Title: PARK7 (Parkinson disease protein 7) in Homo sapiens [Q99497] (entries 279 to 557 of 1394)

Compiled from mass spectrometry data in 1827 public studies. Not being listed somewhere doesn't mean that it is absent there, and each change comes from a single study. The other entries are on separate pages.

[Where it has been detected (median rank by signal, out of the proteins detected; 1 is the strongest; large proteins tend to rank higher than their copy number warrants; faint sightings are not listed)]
entorhinal cortex; #180 of 4800 (1 study)
H441 cells; #230 of 7600 (3 studies, 94 to 470)
KM12SM cells; #220 of 6700 (1 study)
SNU-423 cells; #220 of 6600 (1 study)
CD3+ T cells; #150 of 3100 (1 study)
coronary artery endothelial cells; #170 of 3900 (4 studies, 93 to 440)
SK-N-BE(2)-C cells; #180 of 4700 (1 study)
SUP-T1 cells; #140 of 2700 (2 studies, 130 to 150)
brain; #170 of 3800 (5 studies, 82 to 640)
SW1463 cells; #250 of 8600 (1 study)
nasal epithelium ALI culture (Homo sapiens with Severe acute respiratory syndrome coronavirus 2); #180 of 4300 (1 study)
bone marrow mesenchymal progenitor cells; #160 of 3500 (1 study)
mesangial cells; #220 of 6800 (1 study)
Ewing sarcoma xenograft tumors (Homo sapiens with Mus musculus); #200 of 5600 (1 study)
heart; #140 of 2800 (5 studies, 88 to 760)
colon mucosa; #170 of 3700 (4 studies, 140 to 520)
WM989-A6-G3 cells; #46 of 280 (1 study)
induced regulatory T cells; #160 of 3500 (1 study)
femoral artery; #160 of 3600 (1 study)
HPAF-II cells; #140 of 2700 (3 studies, 65 to 270)
HPB-ALL cells; #160 of 3200 (1 study)
MIA PaCa-2 cells; #200 of 5100 (13 studies, middle half 160 to 300)
hTERT RPE-1 cells; #230 of 7100 (3 studies, 210 to 610)
pheochromocytoma cells; #170 of 3600 (1 study)
SCC61 cells; #160 of 3300 (1 study)
Caco-2 cells; #190 of 4500 (7 studies, 52 to 680)
sweat; #84 of 920 (2 studies, 81 to 87)
THP-1 macrophages; #160 of 3200 (11 studies, middle half 120 to 180)
lentoid bodies; #260 of 8700 (1 study)
substantia nigra; #160 of 3200 (4 studies, 67 to 300)
lung endothelial cells; #260 of 8500 (1 study)
DLD-1 cells; #180 of 4200 (8 studies, middle half 150 to 230)
C1R cells; #130 of 2200 (1 study)
bone marrow; #170 of 3800 (2 studies, 150 to 190)
low-grade serous ovarian carcinoma cell lines; #210 of 5500 (1 study)
PeTa cells; #170 of 3700 (1 study)
paraganglioma; #160 of 3500 (1 study)
blood; #87 of 950 (3 studies, 87 to 120)
SW1990 cells; #240 of 7000 (1 study)
skeletal muscle; #130 of 2100 (17 studies, middle half 120 to 170)
RPTEC/TERT1 cells; #160 of 3300 (2 studies, 150 to 180)
platelets; #160 of 3100 (7 studies, 100 to 1100)
naive B cells; #160 of 3300 (2 studies, 110 to 220)
HepaRG cells; #140 of 2200 (3 studies, 72 to 140)
blood outgrowth endothelial cells; #260 of 8300 (1 study)
lymph node perfusate; #110 of 1500 (1 study)
epiretinal membrane; #98 of 1200 (1 study)
MM.1S cells; #220 of 5600 (8 studies, middle half 120 to 340)
kidney organoids; #180 of 3800 (2 studies, 130 to 230)
interventricular septum; #220 of 5400 (1 study)
infrarenal aorta; #140 of 2300 (1 study)
aortic valve; #180 of 3800 (1 study)
brown adipocytes; #160 of 3100 (1 study)
SK-MEL-147 cells; #260 of 8000 (1 study)
menstrual blood-derived mesenchymal stem cells; #100 of 1300 (1 study)
NT2-D1 cells; #200 of 4800 (1 study)
LUHMES cells; #200 of 4700 (2 studies, 160 to 240)
keratinocytes; #190 of 4100 (6 studies, 110 to 440)
ocular surface; #120 of 1600 (1 study)
CD4+CCR6+ T cells; #210 of 5000 (1 study)
bone marrow reticulocytes; #120 of 1700 (1 study)
NCI-H1650 cells; #170 of 3300 (1 study)
neural stem cell spheroids; #150 of 2600 (1 study)
BeWo b30 cells; #190 of 4000 (1 study)
HSB-2 cells; #170 of 3300 (1 study)
right ventricle myocardium; #150 of 2600 (1 study)
myoblasts; #160 of 2700 (2 studies, 120 to 190)
left ventricle; #210 of 5000 (5 studies, 120 to 390)
skin-derived mast cells; #190 of 4100 (1 study)
HCT116 cells; #220 of 5100 (34 studies, middle half 160 to 270)
SW48 cells; #180 of 3400 (1 study)
oral squamous cell carcinoma tissue; #120 of 1700 (1 study)
HFFF2 cells; #250 of 6700 (1 study)
CCRF-CEM cells; #180 of 3600 (1 study)
HCA2 fibroblasts; #140 of 2000 (1 study)
epithelial cells; #160 of 2900 (1 study)
A431 cells; #240 of 6200 (4 studies, 140 to 530)
blood platelets; #160 of 2600 (4 studies, 140 to 260)
RKO cells; #220 of 5200 (9 studies, middle half 200 to 300)
RCC4 cells; #250 of 6300 (1 study)
monocyte-derived dendritic cells; #140 of 2100 (1 study)
DKFZ-BT66 cells; #240 of 5700 (1 study)
lung airway cells; #120 of 1500 (1 study)
CHLA-266 cells; #160 of 2700 (1 study)
A1847 cells; #210 of 4400 (1 study)
AML blasts; #240 of 5800 (2 studies, 230 to 240)
SK-MEL-2 cells; #250 of 6600 (1 study)
LS180 cells; #330 of 11000 (1 study)
JSQ-3 cells; #180 of 3300 (1 study)
Purkinje cells; #180 of 3400 (1 study)
prefrontal cortex; #130 of 1600 (3 studies, 73 to 250)
HUVEC; #250 of 6000 (7 studies, 100 to 580)
sperm; #160 of 2600 (9 studies, middle half 81 to 410)
LM3 cells; #230 of 5300 (1 study)
KM12C cells; #260 of 6800 (1 study)
perirhinal cortex; #220 of 4900 (1 study)
CD4+ T cells; #230 of 5200 (4 studies, 150 to 1500)
HAP1 cells; #270 of 7000 (12 studies, middle half 180 to 530)
Ramos cells; #220 of 4500 (5 studies, 130 to 400)
Hs68 cells; #110 of 1200 (1 study)
HEK293T cells; #220 of 4700 (50 studies, middle half 130 to 300)
dermal fibroblasts; #240 of 5300 (10 studies, middle half 190 to 350)
MDA-MB-436 cells; #130 of 1600 (1 study)
lung tumor; #220 of 4700 (5 studies, 80 to 530)
primary hepatocytes; #230 of 4900 (3 studies, 180 to 240)
H4 cells; #240 of 5100 (1 study)
ECRF24 cells; #190 of 3300 (1 study)
KGN cells; #210 of 4100 (3 studies, 190 to 250)
cultured cancer cells; #300 of 8300 (1 study)
451Lu cells; #210 of 4000 (1 study)
cancer-associated fibroblasts; #270 of 6700 (2 studies, 250 to 290)
TT cells; #300 of 8100 (1 study)
UPMM2 cells; #180 of 3000 (1 study)
ABC-1 cells; #190 of 3300 (1 study)
MUTZ-3 cells; #210 of 4200 (1 study)
HL-60 cells; #220 of 4600 (6 studies, 100 to 600)
ovary; #200 of 3600 (2 studies, 160 to 240)
SUM159PT cells; #250 of 5600 (6 studies, 140 to 420)
OVCAR-8 cells; #260 of 6000 (3 studies, 160 to 830)
T2 cells; #230 of 4700 (1 study)
OKF6/TERT1 cells; #220 of 4100 (1 study)
pancreatic cancer cells; #270 of 6300 (3 studies, 90 to 510)
UPMM3 cells; #190 of 3200 (1 study)
lung; #190 of 3100 (11 studies, middle half 140 to 420)
A549 cells (Homo sapiens with Influenza A virus); #280 of 7100 (4 studies, 140 to 880)
colon goblet cells; #280 of 6800 (1 study)
Huh7 cells (Homo sapiens with Poliovirus); #140 of 1800 (1 study)
CHME3 cells; #210 of 3800 (1 study)
PEER cells; #200 of 3400 (1 study)
epidermis of skin equivalent; #200 of 3700 (1 study)
pancreas; #170 of 2600 (7 studies, 51 to 490)
ACHN cells; #200 of 3400 (1 study)
SW480 cells; #280 of 6500 (9 studies, middle half 240 to 420)
tonsil; #200 of 3600 (2 studies, 140 to 270)
melanoma; #290 of 7300 (3 studies, 44 to 490)
enteroids; #270 of 6300 (1 study)
SK-N-BE(2) cells (Homo sapiens with Human alphaherpesvirus 3); #260 of 5600 (1 study)
type 2 skeletal muscle fibers; #150 of 1900 (1 study)
thyroid; #150 of 1900 (3 studies, 76 to 160)
left ventricle myocardium; #180 of 2700 (3 studies, 180 to 1700)
OMM2.5 cells; #200 of 3400 (1 study)
H226 cells; #190 of 3100 (1 study)
neural progenitor cells; #220 of 4000 (6 studies, 75 to 390)
SK-N-SH cells (Homo sapiens with West Nile virus); #200 of 3200 (1 study)
colorectal tumor; #220 of 4000 (5 studies, 140 to 450)
acute myeloid leukemia cells; #230 of 4300 (1 study)
SNU-475 cells; #110 of 1000 (1 study)
middle temporal gyrus; #200 of 3200 (1 study)
Calu-3 cells; #300 of 7400 (2 studies, 220 to 380)
Huh1 cells; #270 of 5900 (2 studies, 130 to 410)
cancer cell lines; #290 of 6900 (2 studies, 250 to 340)
HBEC3-KT cells; #240 of 4600 (1 study)
adipose tissue mast cells; #190 of 3000 (1 study)
THP-1 cells; #240 of 4400 (20 studies, middle half 120 to 350)
type 1 skeletal muscle fibers; #150 of 1900 (1 study)
transplanted colon organoids; #240 of 4700 (1 study)
GAMG cells; #300 of 7000 (2 studies, 210 to 380)
SK-N-SH cells (Homo sapiens with Japanese encephalitis virus); #200 of 3200 (1 study)
RD cells; #310 of 7700 (2 studies, 270 to 350)
C3A cells; #210 of 3400 (1 study)
epithelium overlying fibroblastic foci; #180 of 2500 (1 study)
foreskin fibroblasts; #200 of 3000 (3 studies, 190 to 880)
glioblastoma tumor; #200 of 3100 (1 study)
meningioma; #120 of 1100 (3 studies, 53 to 160)
peripheral blood leukemia cells; #270 of 5600 (3 studies, 220 to 430)
A549 cells; #280 of 6200 (32 studies, middle half 210 to 430)
Huh7 xenograft tumor (Homo sapiens with Mus musculus); #240 of 4400 (1 study)
SQ20B cells; #200 of 3200 (1 study)
cardiac fibroblasts; #200 of 3200 (2 studies, 180 to 230)
tear fluid; #180 of 2400 (7 studies, 91 to 250)
iPSC-derived cardiomyocytes; #250 of 4600 (8 studies, middle half 180 to 330)
MKN cells; #170 of 2200 (1 study)
MCF7 cells; #230 of 4100 (38 studies, middle half 150 to 430)
HFF-1 cells; #250 of 4700 (4 studies, 120 to 360)
brainstem organoids; #200 of 3000 (1 study)
Huh-7 Lunet cells; #190 of 2700 (1 study)
nasal secretions; #140 of 1400 (1 study)
KURAMOCHI cells; #260 of 5100 (1 study)
bronchoalveolar lavage fluid; #160 of 1800 (5 studies, 100 to 1900)
NCI-H838 cells; #210 of 3100 (1 study)
glomeruli; #150 of 1600 (3 studies, 110 to 220)
dermal lymphatic endothelial cells; #250 of 4600 (1 study)
CD34+ bone marrow cells; #240 of 4100 (1 study)
seminal vesicle; #160 of 1800 (1 study)
HK-2 cells; #250 of 4600 (2 studies, 210 to 300)
muscle-tendon tissue; #200 of 3000 (1 study)
hepatocytes; #220 of 3500 (7 studies, 90 to 580)
LN-18 cells; #180 of 2300 (1 study)
peripheral blood mononuclear cells; #290 of 5900 (5 studies, 92 to 560)
kidney cortex; #260 of 4600 (2 studies, 140 to 370)
sensorimotor cortex; #210 of 3200 (1 study)
urinary bladder; #210 of 3100 (2 studies, 130 to 290)
AC16 cells (Homo sapiens with Severe acute respiratory syndrome coronavirus 2); #250 of 4400 (1 study)
bronchial epithelial cells; #230 of 3700 (3 studies, 230 to 320)
HepG2 cells; #300 of 6000 (20 studies, middle half 170 to 350)
NIH:OVCAR-3 cells; #270 of 4900 (1 study)
adrenal medulla; #190 of 2400 (1 study)
bone marrow stromal cells; #200 of 2800 (2 studies, 120 to 290)
PC-3 and PC-3M cells; #200 of 2600 (1 study)
myocardium; #210 of 2800 (1 study)
SK-N-SH cells (Homo sapiens with Severe acute respiratory syndrome coronavirus 2); #260 of 4600 (1 study)
astrocytes; #240 of 4000 (3 studies, 150 to 490)
H460 cells; #270 of 4800 (2 studies, 220 to 320)
skin fibroblasts; #250 of 4100 (9 studies, middle half 180 to 350)
NCI-H660 cells; #380 of 9500 (1 study)
Hep3B2.1-7 cells; #320 of 6600 (1 study)
activated CD4+ T cells; #230 of 3400 (1 study)
subcutaneous adipose tissue; #220 of 3100 (4 studies, 140 to 300)
HFE cells; #160 of 1700 (1 study)
BE(2)-C cells; #290 of 5400 (2 studies, 250 to 320)
granulosa cells; #250 of 4000 (4 studies, 140 to 800)
thoracic aorta; #330 of 6800 (1 study)
H1944 cells; #200 of 2700 (1 study)
MOLM-13 cells; #280 of 4800 (4 studies, 180 to 360)
A549 cells (Homo sapiens with Severe acute respiratory syndrome coronavirus 2); #250 of 4100 (4 studies, 230 to 450)
OSU-CLL cells; #120 of 840 (1 study)
kidney; #210 of 2700 (10 studies, middle half 120 to 320)
alveoli; #150 of 1400 (1 study)
WaGa cells (Homo sapiens with Merkel cell polyomavirus); #260 of 4200 (1 study)
Huh7 cells (Homo sapiens with Zika virus); #170 of 1800 (1 study)
tear fluid and conjunctival cells; #130 of 1100 (1 study)
brain microvascular endothelial cells; #280 of 4900 (5 studies, 180 to 340)
AML cells; #310 of 6000 (3 studies, 92 to 390)
Caki-1 cells; #190 of 2200 (3 studies, 55 to 250)
HFFF-TERT fibroblasts; #340 of 6900 (2 studies, 200 to 470)
monocytes; #220 of 2900 (4 studies, 110 to 300)
HK-2 cells (Homo sapiens with Severe acute respiratory syndrome coronavirus 2); #270 of 4300 (1 study)
iPSC-derived microglia; #280 of 4800 (4 studies, 220 to 370)
Caco-2 cells (Homo sapiens with Severe acute respiratory syndrome coronavirus 2); #290 of 5100 (4 studies, 200 to 360)
MCF10A cells; #240 of 3400 (11 studies, middle half 140 to 300)
HFFF-TERT fibroblasts (Homo sapiens with Vaccinia virus); #340 of 6900 (2 studies, 200 to 490)
OCI-AML2 cells; #300 of 5200 (2 studies, 270 to 330)
brainstem; #260 of 4000 (1 study)
CD8+ CAR-T cells; #330 of 6400 (1 study)
cardiac organoids; #300 of 5200 (2 studies, 190 to 410)
CA1 region of hippocampus; #300 of 5300 (1 study)
PL45 cells; #210 of 2500 (1 study)
SK-N-SH cells; #240 of 3300 (1 study)
cortical neurons; #200 of 2200 (1 study)
1321N1 cells; #440 of 11000 (1 study)
astrocytes (Homo sapiens with Severe acute respiratory syndrome coronavirus 2); #320 of 5600 (1 study)
MDA-MB-415 cells; #270 of 4000 (1 study)
WM-266-4 cells; #210 of 2500 (1 study)
A431/CCKBR cells; #250 of 3500 (1 study)
adipocytes; #260 of 3700 (2 studies, 170 to 350)
neutrophils; #240 of 3100 (4 studies, 150 to 420)
patient-derived tumoroids; #350 of 6600 (1 study)
SUIT-2.028 cells; #180 of 1700 (1 study)
PSN1 cells; #400 of 8900 (1 study)
Huh7 cells (Homo sapiens with Severe acute respiratory syndrome coronavirus 2); #330 of 5900 (2 studies, 260 to 400)
bronchial epithelial cells (Homo sapiens with Severe acute respiratory syndrome coronavirus 2); #320 of 5400 (1 study)
WI-38 cells; #220 of 2500 (1 study)
kidney tubulointerstitium; #360 of 6800 (1 study)
bone marrow mesenchymal stromal cells; #300 of 4800 (2 studies, 170 to 430)
BT-549 cells; #330 of 5900 (4 studies, 11 to 470)
head and neck squamous cell carcinoma tumor; #410 of 9200 (1 study)
trophectoderm stem cells; #240 of 3000 (1 study)
induced pluripotent stem cells; #360 of 7000 (20 studies, middle half 220 to 470)
visceral adipose tissue; #210 of 2300 (3 studies, 130 to 210)
293T cells; #320 of 5400 (2 studies, 190 to 450)
skeletal muscle myotubes; #250 of 3400 (2 studies, 160 to 350)
HFFF-TERT fibroblasts (Homo sapiens with human cytomegalovirus); #330 of 5800 (1 study)
MRC-5 cells (Homo sapiens with Simian adenovirus Y25 with Severe acute respiratory syndrome coronavirus 2); #340 of 5900 (1 study)
meninges; #230 of 2800 (2 studies, 100 to 360)
stem cell-derived cerebral organoids; #330 of 5600 (1 study)
HPNE cells; #310 of 4900 (1 study)
A549-hACE2 cells; #360 of 6700 (1 study)
Calu-3 cells (Homo sapiens with Severe acute respiratory syndrome coronavirus 2); #380 of 7400 (4 studies, 190 to 620)
colorectal cancer organoids; #300 of 4600 (4 studies, 110 to 550)
trophoblast stem cells; #320 of 5200 (2 studies, 180 to 460)
Huh7 cells; #360 of 6500 (14 studies, middle half 230 to 410)
KM12 cells; #330 of 5500 (2 studies, 240 to 420)
MelJuSo cells; #320 of 5000 (2 studies, 280 to 350)
RMG-1 cells; #230 of 2500 (1 study)
NUGC cells; #210 of 2200 (1 study)
bronchial epithelial cells (Homo sapiens with Severe acute respiratory syndrome-related coronavirus); #330 of 5400 (1 study)
prostate cancer cells; #300 of 4500 (4 studies, 86 to 1100)
RPE1 cells; #250 of 3000 (5 studies, 150 to 420)
blood neutrophils; #270 of 3500 (10 studies, middle half 240 to 490)